CHRNA5 – Neuronal acetylcholine receptor subunit alpha-5 in Homo sapiens

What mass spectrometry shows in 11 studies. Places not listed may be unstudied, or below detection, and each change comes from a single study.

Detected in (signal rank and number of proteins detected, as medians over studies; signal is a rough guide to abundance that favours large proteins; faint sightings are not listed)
- JJN-3 cells	rank 5800 of 8400 (1 study)
- HEK293 cells	rank 6000 of 8700 (1 study)

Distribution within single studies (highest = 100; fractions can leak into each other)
- HCC38 cells 100, MCF7 cells 76, BT-20 cells 75, SUM149PT cells 74, down to HCC1419 cells 39
- MOLT-13 cells 100, CCRF-HSB-2 cells 88, COG-LL-332h cells 86, RPMI-8402 cells 85, down to COG-LL-319h cells 12
- fractions of HEK293T cells: REEP5-positive ER membrane vesicles 100, microsomes 15, whole 5

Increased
- human HMC3 microglial cells | narciclasine (24 h) vs DMSO | 2.4x (n=3)
- human HMC3 microglial cells | Torin2 (24 h) vs DMSO | 2.8x (n=3)

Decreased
- human A431 epidermoid carcinoma cells | gefitinib (48 h) vs untreated, both with control siRNA | 1.3x (n=3)
- embryoid bodies differentiated from human H9 embryonic stem cells vs human H9 embryonic stem cells | embryoid body differentiation vs undifferentiated stem cells | 1.3x (n=3)
- embryoid bodies differentiated from human HS980 embryonic stem cells vs human HS980 embryonic stem cells | embryoid body differentiation vs undifferentiated stem cells | 2.5x (n=3)
- human HEK cells with inducible His-tagged SPG7 | doxycycline-induced SPG7 E409Q vs uninduced (DMSO) | 1.5x (n=5)
- human NB1 neuroblastoma cells | ALKAL2 with lorlatinib vs ALKAL2 alone, 24 h | 1.4x (n=2)

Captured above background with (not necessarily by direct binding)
- anti-FLAG pull-downs from human cells expressing FLAG-tagged constructs | RP11-433J24.5 microprotein pull-down vs FLAG control | quantified only in RP11-433J24.5 bait (n=3)
- anti-FLAG pull-downs from human HEK293T cells | FLAG-USP19 pull-down vs FLAG-MXRA8 pull-down | 3.3x (n=4)